**LPE 24:5**

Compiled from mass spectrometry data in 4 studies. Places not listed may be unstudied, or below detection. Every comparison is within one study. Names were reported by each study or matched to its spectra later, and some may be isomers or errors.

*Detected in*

- basal ganglia (Mus musculus) — 2 studies
- cerebellum (Mus musculus) — 2 studies
- cerebral cortex (Mus musculus) — 2 studies
- hippocampus (Mus musculus) — 2 studies
- hypothalamus (Mus musculus) — 2 studies
- medulla (Mus musculus) — 2 studies
- midbrain (Mus musculus) — 2 studies
- olfactory bulb (Mus musculus) — 2 studies
- thalamus (Mus musculus) — 2 studies
- HEK293T cells (Homo sapiens) — 1 study
- pons (Mus musculus) — 1 study
- optic tectum (Xenopus laevis) — 1 study